Schizosaccharomyces pombe Uncharacterized acyltransferase C428.14 (SPBC428.14)

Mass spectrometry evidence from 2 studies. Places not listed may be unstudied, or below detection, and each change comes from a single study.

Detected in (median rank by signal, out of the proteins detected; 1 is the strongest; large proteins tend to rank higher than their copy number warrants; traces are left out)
• cultured cells: no. 1600 of 3000 (2 studies, 1400 to 1800)

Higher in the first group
• thiamine (4 h, slp1 repression) vs 0 h — fission yeast p41-nmt1:slp1 cells grown in EMM — 1.5-fold (n=4)
• thiamine (6 h, slp1 repression) vs 0 h — fission yeast p41-nmt1:slp1 cells grown in EMM — 1.7-fold (n=4)